Macaca fascicularis G protein subunit alpha i1 (GNAI1)

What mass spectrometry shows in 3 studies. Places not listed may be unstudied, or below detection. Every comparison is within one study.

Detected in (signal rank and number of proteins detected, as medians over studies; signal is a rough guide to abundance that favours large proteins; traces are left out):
  cerebral cortex	#220 of 5300 (1 study)
  spinal cord	#440 of 5200 (1 study)
  liver	#2800 of 4300 (1 study)

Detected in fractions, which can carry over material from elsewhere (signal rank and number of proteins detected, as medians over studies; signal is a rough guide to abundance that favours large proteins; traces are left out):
  cerebral cortex, synaptosomes	#750 of 7900 (1 study)